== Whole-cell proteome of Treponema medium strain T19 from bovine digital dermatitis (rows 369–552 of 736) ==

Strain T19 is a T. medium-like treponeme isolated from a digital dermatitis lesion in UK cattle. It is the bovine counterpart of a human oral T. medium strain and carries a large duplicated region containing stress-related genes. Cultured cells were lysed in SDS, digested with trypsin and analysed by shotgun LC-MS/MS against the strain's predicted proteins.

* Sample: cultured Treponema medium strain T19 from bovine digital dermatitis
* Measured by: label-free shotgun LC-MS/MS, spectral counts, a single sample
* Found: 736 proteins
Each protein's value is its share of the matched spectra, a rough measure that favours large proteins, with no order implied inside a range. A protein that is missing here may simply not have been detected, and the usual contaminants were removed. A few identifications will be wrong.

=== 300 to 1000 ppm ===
{"gene": "accA", "accession": "A0AA87TFQ8", "name": "Acetyl-coenzyme A carboxylase carboxyl transferase subunit alpha"}
{"gene": "argF", "accession": "S6A930", "name": "Ornithine carbamoyltransferase"}
{"gene": "dnaN", "accession": "A0A0B7GV75", "name": "Beta sliding clamp"}
{"gene": "ftsH", "accession": "A0A0B7GPU4", "name": "ATP-dependent zinc metalloprotease FtsH"}
{"gene": "FUT82_00310", "accession": "A0A0B7H088", "name": "HPF/RaiA family ribosome-associated protein"}
{"gene": "FUT82_02860", "accession": "A0A0B7GXS8", "name": "Do family serine endopeptidase"}
{"gene": "FUT82_03380", "accession": "A0A0B7GWD2", "name": "Leucine-rich repeat domain-containing protein"}
{"gene": "FUT82_03555", "accession": "A0A0B7GZY4", "name": "Flagellar filament outer layer protein FlaA"}
{"gene": "FUT82_03890", "accession": "A0A0B7H1R5", "name": "IMP dehydrogenase"}
{"gene": "FUT82_06030", "accession": "A0A0B7GVF8", "name": "Flavodoxin"}
{"gene": "FUT82_06140", "accession": "A0A0B7GVC9", "name": "MinD/ParA family protein"}
{"gene": "FUT82_07395", "accession": "A0AAE6IT57", "name": "Iron-containing alcohol dehydrogenase"}
{"gene": "FUT82_13130", "accession": "A0A0B7GR24", "name": "Aminopeptidase P family protein"}
{"gene": "FUT82_13555", "accession": "A0AAE6IVX4", "name": "Butyryl-CoA:acetate CoA-transferase"}
{"gene": "FUT82_14600", "accession": "A0AAE6IW83", "name": "Leucine-rich repeat domain-containing protein"}
{"gene": "FUT82_16430", "accession": "A0A0B7GTY8", "name": "Uncharacterized protein"}
{"gene": "gyrB", "accession": "A0A0B7GWD5", "name": "DNA gyrase subunit B"}
{"gene": "HMPREF9195_00007", "accession": "A0AA87TFV9", "name": "Band 7 domain-containing protein"}
{"gene": "HMPREF9195_00008", "accession": "A0AA87TFX4", "name": "DNA 3'-5' helicase"}
{"gene": "HMPREF9195_00012", "accession": "A0AA87NU35", "name": "Uncharacterized protein"}
{"gene": "HMPREF9195_00025", "accession": "A0AA87TFW8", "name": "Phosphonate ABC transporter, ATP-binding protein"}
{"gene": "HMPREF9195_00042", "accession": "A0AA87THI4", "name": "Methyl-accepting chemotaxis protein"}
{"gene": "HMPREF9195_00095", "accession": "A0AA87NSU3", "name": "Transposase (putative) YhgA-like domain-containing protein"}
{"gene": "HMPREF9195_00107", "accession": "A0AA87NSA9", "name": "Signal peptidase I"}
{"gene": "HMPREF9195_00144", "accession": "A0AA87TG13", "name": "Lipoprotein"}
{"gene": "HMPREF9195_00147", "accession": "A0AA87TG09", "name": "Flagellar hook-associated protein 3"}
{"gene": "HMPREF9195_00191", "accession": "A0AA87NNU5", "name": "MFS transporter, AGZA family, xanthine/uracil permease"}
{"gene": "HMPREF9195_00197", "accession": "A0AA87TFG8", "name": "DUF5723 domain-containing protein"}
{"gene": "HMPREF9195_00207", "accession": "A0AA87NS39", "name": "DEAD/DEAH box helicase"}
{"gene": "HMPREF9195_00208", "accession": "A0AA87NU30", "name": "Peptidase T"}
{"gene": "HMPREF9195_00222", "accession": "A0AA87NRQ1", "name": "DUF2764 domain-containing protein"}
{"gene": "HMPREF9195_00234", "accession": "A0AA87NRG4", "name": "DUF2259 domain-containing protein"}
{"gene": "HMPREF9195_00251", "accession": "A0AA87NSZ4", "name": "ParB-like partition protein"}
{"gene": "HMPREF9195_00252", "accession": "A0AA87NRS5", "name": "AAA domain-containing protein"}
{"gene": "HMPREF9195_00254", "accession": "A0AA87NU58", "name": "Ferredoxin"}
{"gene": "HMPREF9195_00284", "accession": "A0AA87NU73", "name": "Oxidoreductase"}
{"gene": "HMPREF9195_00289", "accession": "A0AA87TFJ2", "name": "DNA-binding protein"}
{"gene": "HMPREF9195_00290", "accession": "A0AA87TH41", "name": "Alpha-D-phosphohexomutase alpha/beta/alpha domain-containing protein"}
{"gene": "HMPREF9195_00293", "accession": "A0AA87NN21", "name": "Pyruvate kinase"}
{"gene": "HMPREF9195_00296", "accession": "A0AA87NT15", "name": "YtxH domain-containing protein"}
{"gene": "HMPREF9195_00353", "accession": "A0AA87NTG0", "name": "Cyclic nucleotide-binding domain-containing protein"}
{"gene": "HMPREF9195_00370", "accession": "A0AA87NNC3", "name": "HAMP domain-containing protein"}
{"gene": "HMPREF9195_00378", "accession": "A0AA87NVM0", "name": "Uncharacterized protein"}
{"gene": "HMPREF9195_00382", "accession": "A0AA87TFM0", "name": "Uncharacterized protein"}
{"gene": "HMPREF9195_00386", "accession": "A0AA87NN87", "name": "Flagellar hook-associated protein 2"}
{"gene": "HMPREF9195_00390", "accession": "A0AA87NS08", "name": "RNA helicase"}
{"gene": "HMPREF9195_00406", "accession": "A0AA87NSL6", "name": "Uncharacterized protein"}
{"gene": "HMPREF9195_00407", "accession": "A0AA87NUF1", "name": "Histidine phosphatase family protein"}
{"gene": "HMPREF9195_00426", "accession": "A0AA87TFP3", "name": "CarD-like/TRCF RNAP-interacting domain-containing protein"}
{"gene": "HMPREF9195_00443", "accession": "A0AA87TH86", "name": "AB hydrolase-1 domain-containing protein"}
{"gene": "HMPREF9195_00469", "accession": "A0AA87NVS8", "name": "Biotin carboxyl carrier protein of acetyl-CoA carboxylase"}
{"gene": "HMPREF9195_00470", "accession": "A0AA87TFP2", "name": "biotin carboxylase"}
{"gene": "HMPREF9195_00482", "accession": "A0AA87NSR7", "name": "Cyclic nucleotide-binding domain-containing protein"}
{"gene": "HMPREF9195_00483", "accession": "A0AA87NUK1", "name": "Cyclic nucleotide-binding domain-containing protein"}
{"gene": "HMPREF9195_00530", "accession": "A0AA87NNM2", "name": "Autoinducer 2 aldolase"}
{"gene": "HMPREF9195_00534", "accession": "A0AA87NTI2", "name": "ABC transporter domain-containing protein"}
{"gene": "HMPREF9195_00630", "accession": "A0AA87TFV8", "name": "Molybdopterin molybdenumtransferase"}
{"gene": "HMPREF9195_00647", "accession": "A0AA87TFU3", "name": "DNA translocase ftsK"}
{"gene": "HMPREF9195_00685", "accession": "A0AA87NRW8", "name": "Tetratricopeptide repeat protein"}
{"gene": "HMPREF9195_00688", "accession": "A0AA87TFC7", "name": "diguanylate cyclase"}
{"gene": "HMPREF9195_00691", "accession": "A0AA87TFD9", "name": "Flavin reductase like domain-containing protein"}
{"gene": "HMPREF9195_00702", "accession": "A0AA87NV59", "name": "Sulfatase-modifying factor enzyme-like domain-containing protein"}
{"gene": "HMPREF9195_00718", "accession": "A0AA87TFD7", "name": "tyrosine ammonia-lyase"}
{"gene": "HMPREF9195_00727", "accession": "A0AA87NND1", "name": "Ketosynthase family 3 (KS3) domain-containing protein"}
{"gene": "HMPREF9195_00869", "accession": "A0AA87TGX8", "name": "Fe/B12 periplasmic-binding domain-containing protein"}
{"gene": "HMPREF9195_00879", "accession": "A0AA87NV39", "name": "Endonuclease/exonuclease/phosphatase domain-containing protein"}
{"gene": "HMPREF9195_00883", "accession": "A0AA87TFC8", "name": "Methyl-accepting transducer domain-containing protein"}
{"gene": "HMPREF9195_00889", "accession": "A0AA87NN80", "name": "DUF5723 domain-containing protein"}
{"gene": "HMPREF9195_00893", "accession": "A0AA87NTV5", "name": "Fructose-1,6-bisphosphatase class 3"}
{"gene": "HMPREF9195_00894", "accession": "A0AA87NV42", "name": "4-alpha-glucanotransferase"}
{"gene": "HMPREF9195_00895", "accession": "A0AA87TFC4", "name": "UDP-glucose 4-epimerase"}
{"gene": "HMPREF9195_00916", "accession": "A0AA87NMS8", "name": "UPF0033 domain-containing protein"}
{"gene": "HMPREF9195_00919", "accession": "A0AA87NRE5", "name": "Periplasmic binding protein domain-containing protein"}
{"gene": "HMPREF9195_00920", "accession": "A0AA87NTH5", "name": "Uncharacterized protein"}
{"gene": "HMPREF9195_00952", "accession": "A0AA87NUV7", "name": "Probable ATP-binding protein YbiT"}
{"gene": "HMPREF9195_00953", "accession": "A0AA87TF55", "name": "Amino acid carrier protein"}
{"gene": "HMPREF9195_00981", "accession": "A0AA87NR40", "name": "Uncharacterized protein"}
{"gene": "HMPREF9195_00983", "accession": "A0AA87NTL4", "name": "Major surface protein"}
{"gene": "HMPREF9195_01027", "accession": "A0AA87NR54", "name": "4-alpha-glucanotransferase"}
{"gene": "HMPREF9195_01029", "accession": "A0AA87NTN6", "name": "SHSP domain-containing protein"}
{"gene": "HMPREF9195_01051", "accession": "A0AA87NSB0", "name": "Tetratricopeptide repeat protein"}
{"gene": "HMPREF9195_01180", "accession": "A0AA87TEZ7", "name": "FeS assembly protein SufB"}
{"gene": "HMPREF9195_01206", "accession": "A0AA87NR05", "name": "Phosphoenolpyruvate synthase"}
{"gene": "HMPREF9195_01269", "accession": "A0AA87NT84", "name": "Oligopeptide/dipeptide ABC transporter, ATP-binding protein domain"}
{"gene": "HMPREF9195_01322", "accession": "A0AA87NQT6", "name": "Uncharacterized AAA domain-containing protein ycf46"}
{"gene": "HMPREF9195_01351", "accession": "A0AA87NQJ1", "name": "Outer membrane protein beta-barrel domain-containing protein"}
{"gene": "HMPREF9195_01378", "accession": "A0AA87NLI9", "name": "SH3b domain-containing protein"}
{"gene": "HMPREF9195_01427", "accession": "A0AA87NRC1", "name": "Sodium/glutamate symporter"}
{"gene": "HMPREF9195_01428", "accession": "A0AA87NQB4", "name": "Sodium pump decarboxylase, gamma subunit"}
{"gene": "HMPREF9195_01434", "accession": "A0AA87TES3", "name": "Sodium/glutamate symporter"}
{"gene": "HMPREF9195_01447", "accession": "A0AA87TES1", "name": "HD domain-containing protein"}
{"gene": "HMPREF9195_01449", "accession": "A0AA87TET2", "name": "CBS domain-containing protein"}
{"gene": "HMPREF9195_01488", "accession": "A0AA87NLS9", "name": "Transglutaminase-like domain-containing protein"}
{"gene": "HMPREF9195_01494", "accession": "A0AA87NPW1", "name": "RNA polymerase-binding protein DksA"}
{"gene": "HMPREF9195_01500", "accession": "A0AA87TEJ0", "name": "Tetratricopeptide repeat protein"}
{"gene": "HMPREF9195_01522", "accession": "A0AA87NLS0", "name": "Endonuclease/exonuclease/phosphatase domain-containing protein"}
{"gene": "HMPREF9195_01523", "accession": "A0AA87NQT1", "name": "VOC domain-containing protein"}
{"gene": "HMPREF9195_01533", "accession": "A0AA87NR67", "name": "Anaerobic ribonucleoside-triphosphate reductase"}
{"gene": "HMPREF9195_01566", "accession": "A0AA87NPI7", "name": "OmpA-like domain-containing protein"}
{"gene": "HMPREF9195_01570", "accession": "A0AA87NQB6", "name": "Flagellar protein"}
{"gene": "HMPREF9195_01585", "accession": "A0AA87NQC5", "name": "Xanthine dehydrogenase accessory protein XdhC"}
{"gene": "HMPREF9195_01613", "accession": "A0AA87NR17", "name": "Metallo-beta-lactamase"}
{"gene": "HMPREF9195_01634", "accession": "A0AA87TEM9", "name": "HD-GYP domain-containing protein"}
{"gene": "HMPREF9195_01671", "accession": "A0AA87NRK1", "name": "OmpA-like domain-containing protein"}
{"gene": "HMPREF9195_01682", "accession": "A0AA87TEP3", "name": "Nucleoid-associated protein HMPREF9195_01682"}
{"gene": "HMPREF9195_01693", "accession": "A0AA87TE89", "name": "6-bladed beta-propeller"}
{"gene": "HMPREF9195_01698", "accession": "A0AA87NQH4", "name": "ABC transporter domain-containing protein"}
{"gene": "HMPREF9195_01704", "accession": "A0AA87NPH5", "name": "Anti-sigma factor antagonist"}
{"gene": "HMPREF9195_01716", "accession": "A0AA87NNT8", "name": "Signal recognition particle-docking protein FtsY"}
{"gene": "HMPREF9195_01788", "accession": "A0AA87NQN6", "name": "Cytochrome c-type biogenesis protein H TPR domain-containing protein"}
{"gene": "HMPREF9195_01800", "accession": "A0AA87TED5", "name": "DUF4349 domain-containing protein"}
{"gene": "HMPREF9195_01810", "accession": "A0AA87NPS2", "name": "biotin--[biotin carboxyl-carrier protein] ligase"}
{"gene": "HMPREF9195_01826", "accession": "A0AA87NRL3", "name": "YbbR-like protein"}
{"gene": "HMPREF9195_01836", "accession": "A0AA87NP32", "name": "ABC transporter ATP-binding protein"}
{"gene": "HMPREF9195_01843", "accession": "A0AA87TED9", "name": "DNA polymerase III, delta' subunit"}
{"gene": "HMPREF9195_01878", "accession": "A0AA87TG03", "name": "Cyclic nucleotide-binding domain-containing protein"}
{"gene": "HMPREF9195_01881", "accession": "A0AA87NKW4", "name": "DNA repair protein RecN"}
{"gene": "HMPREF9195_01885", "accession": "A0AA87NPR4", "name": "PNPLA domain-containing protein"}
{"gene": "HMPREF9195_01897", "accession": "A0AA87NP76", "name": "CpXC domain-containing protein"}
{"gene": "HMPREF9195_01905", "accession": "A0AA87TEF7", "name": "Uncharacterized protein"}
{"gene": "HMPREF9195_01906", "accession": "A0AA87TEG7", "name": "Transketolase"}
{"gene": "HMPREF9195_01927", "accession": "A0AA87NP98", "name": "Polysaccharide biosynthesis protein CapD-like domain-containing protein"}
{"gene": "HMPREF9195_01932", "accession": "A0AA87NRW9", "name": "Aminotransferase class V domain-containing protein"}
{"gene": "HMPREF9195_01960", "accession": "A0AA87NPV5", "name": "SPOR domain-containing protein"}
{"gene": "HMPREF9195_01985", "accession": "A0AA87TE43", "name": "Guanylate cyclase domain-containing protein"}
{"gene": "HMPREF9195_01991", "accession": "A0AA87NL15", "name": "FAD-binding PCMH-type domain-containing protein"}
{"gene": "HMPREF9195_01992", "accession": "A0AA87NQ03", "name": "Uncharacterized protein"}
{"gene": "HMPREF9195_02006", "accession": "A0AA87NL21", "name": "endopeptidase La"}
{"gene": "HMPREF9195_02031", "accession": "A0AA87TFR5", "name": "UPF0597 protein HMPREF9195_02031"}
{"gene": "HMPREF9195_02061", "accession": "A0AA87TE69", "name": "P-type Cu(+) transporter"}
{"gene": "HMPREF9195_02075", "accession": "A0AA87TE83", "name": "DNA topoisomerase (ATP-hydrolyzing)"}
{"gene": "HMPREF9195_02077", "accession": "A0AA87TFS7", "name": "Flagellar motor switch protein FliG"}
{"gene": "HMPREF9195_02082", "accession": "A0AA87NL71", "name": "Uncharacterized protein TP-0789 domain-containing protein"}
{"gene": "HMPREF9195_02090", "accession": "A0AA87TE91", "name": "Phosphoribosyltransferase domain-containing protein"}
{"gene": "HMPREF9195_02167", "accession": "A0AA87NNT2", "name": "ABC transporter ATP-binding protein"}
{"gene": "HMPREF9195_02169", "accession": "A0AA87NSK5", "name": "ABC transporter ATP-binding protein"}
{"gene": "HMPREF9195_02173", "accession": "A0AA87TDZ1", "name": "ABC transporter domain-containing protein"}
{"gene": "HMPREF9195_02203", "accession": "A0AA87TE00", "name": "Peptidyl-prolyl cis-trans isomerase"}
{"gene": "HMPREF9195_02206", "accession": "A0AA87NK78", "name": "Uncharacterized protein"}
{"gene": "HMPREF9195_02236", "accession": "A0AA87TFK6", "name": "ABC transporter domain-containing protein"}
{"gene": "HMPREF9195_02237", "accession": "A0AA87NPZ9", "name": "ABC3 transporter permease protein domain-containing protein"}
{"gene": "HMPREF9195_02247", "accession": "A0AA87TE01", "name": "Flagellar hook-basal body complex protein FliE"}
{"gene": "HMPREF9195_02278", "accession": "A0AA87TE09", "name": "Uncharacterized protein"}
{"gene": "HMPREF9195_02279", "accession": "A0AA87TE37", "name": "Uncharacterized protein"}
{"gene": "HMPREF9195_02280", "accession": "A0AA87TE38", "name": "FecR protein domain-containing protein"}
{"gene": "HMPREF9195_02291", "accession": "A0AA87NQR6", "name": "Flagellar protein FlbB"}
{"gene": "HMPREF9195_02296", "accession": "A0AA87TE26", "name": "Glycerate dehydrogenase"}
{"gene": "HMPREF9195_02336", "accession": "A0AA87TDW6", "name": "GumN family protein"}
{"gene": "HMPREF9195_02373", "accession": "A0AA87NKK0", "name": "Tetratricopeptide repeat protein"}
{"gene": "ldh", "accession": "A0AA87NS88", "name": "L-lactate dehydrogenase"}
{"gene": "lemA", "accession": "A0A0B7H0X4", "name": "LemA family protein"}
{"gene": "lysS", "accession": "A0A0B7GX24", "name": "Lysine--tRNA ligase"}
{"gene": "metK", "accession": "A0A0B7GQP7", "name": "S-adenosylmethionine synthase"}
{"gene": "murQ", "accession": "A0AA87TEI8", "name": "N-acetylmuramic acid 6-phosphate etherase"}
{"gene": "oadA", "accession": "A0A0B7GW12", "name": "Oxaloacetate decarboxylase alpha chain"}
{"gene": "pckG", "accession": "A0A0B7H049", "name": "Phosphoenolpyruvate carboxykinase"}
{"gene": "pgcA", "accession": "A0A0B7H150", "name": "Phospho-sugar mutase"}
{"gene": "pgk", "accession": "A0A0B7GTT2", "name": "Phosphoglycerate kinase"}
{"gene": "pheS", "accession": "A0A0B7GVG9", "name": "phenylalanine--tRNA ligase"}
{"gene": "pnp", "accession": "A0A0B7H0R7", "name": "Polyribonucleotide nucleotidyltransferase"}
{"gene": "rnfD", "accession": "A0AA87NS47", "name": "Ion-translocating oxidoreductase complex subunit D"}
{"gene": "rnfE", "accession": "A0AA87NNU9", "name": "Ion-translocating oxidoreductase complex subunit E"}
{"gene": "rny", "accession": "A0A0B7GVG2", "name": "Ribonuclease Y"}
{"gene": "rplF", "accession": "A0A0B7H039", "name": "Large ribosomal subunit protein uL6"}
{"gene": "rplI", "accession": "A0A0B7GV99", "name": "Large ribosomal subunit protein bL9"}
{"gene": "rplN", "accession": "A0A0B7H2R9", "name": "Large ribosomal subunit protein uL14"}
{"gene": "rpmI", "accession": "A0AA87NME2", "name": "Large ribosomal subunit protein bL35"}
{"gene": "rpsB", "accession": "A0A0B7GX46", "name": "Small ribosomal subunit protein uS2"}
{"gene": "rpsC", "accession": "A0A0B7H212", "name": "Small ribosomal subunit protein uS3"}
{"gene": "rpsG", "accession": "A0A0B7GTV5", "name": "Small ribosomal subunit protein uS7"}
{"gene": "rpsH", "accession": "A0A0B7GXN3", "name": "Small ribosomal subunit protein uS8"}
{"gene": "rpsJ", "accession": "A0A0B7H053", "name": "Small ribosomal subunit protein uS10"}
{"gene": "rpsM", "accession": "A0A0B7H2R0", "name": "Small ribosomal subunit protein uS13"}
{"gene": "rpsO", "accession": "A0A0B7GVZ7", "name": "Small ribosomal subunit protein uS15"}
{"gene": "rpsT", "accession": "A0AA87NT69", "name": "Small ribosomal subunit protein bS20"}
{"gene": "SAMN04487977_11194", "accession": "A0A1H9J6W6", "name": "Acyl carrier protein"}
{"gene": "secA", "accession": "A0A0B7GWA1", "name": "Protein translocase subunit SecA"}
{"gene": "serS", "accession": "A0A0B7GRK3", "name": "Serine--tRNA ligase"}
{"gene": "sufB", "accession": "A0A0B7GT40", "name": "Fe-S cluster assembly protein SufB"}
{"gene": "thrS", "accession": "A0A0B7GZ01", "name": "Threonine--tRNA ligase"}
{"gene": "topA", "accession": "A0AAE6ISX4", "name": "DNA topoisomerase 1"}
{"gene": "TPHV1_420005", "accession": "A0A0B7GVK6", "name": "Acetyltransferase (GNAT) domain protein"}
{"gene": "tpiA", "accession": "A0A0B7GU76", "name": "Triosephosphate isomerase"}
{"gene": "wbpI", "accession": "A0A0B7H0F6", "name": "UDP-2,3-diacetamido-2,3-dideoxy-D-glucuronate 2-epimerase"}